TG 18:2_14:1_18:1

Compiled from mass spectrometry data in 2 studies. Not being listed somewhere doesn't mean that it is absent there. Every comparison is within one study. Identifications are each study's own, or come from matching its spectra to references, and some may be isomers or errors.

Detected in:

- blood plasma (Homo sapiens)	1 study
- lung (Mus musculus)	1 study
- lung (Mus musculus with Mycobacterium tuberculosis)	1 study

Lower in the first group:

- 12 weeks after Mycobacterium tuberculosis infection vs uninfected, in lung of adult female BALB/c mice: 2.2× (n=5)